Ovis aries JEQ12_001804 Signal recognition particle receptor subunit beta

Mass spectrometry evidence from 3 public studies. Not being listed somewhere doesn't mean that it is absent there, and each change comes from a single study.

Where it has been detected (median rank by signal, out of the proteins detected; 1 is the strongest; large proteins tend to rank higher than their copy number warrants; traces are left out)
• liver — no. 65 of 4800 (1 study)
• sperm — no. 27 of 580 (1 study)

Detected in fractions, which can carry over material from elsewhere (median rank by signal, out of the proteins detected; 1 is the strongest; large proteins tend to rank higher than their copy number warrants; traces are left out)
• amniotic epithelial cells, culture medium — no. 81 of 2400 (1 study)
• amniotic epithelial cells, microvesicle-depleted culture medium — no. 77 of 2100 (1 study)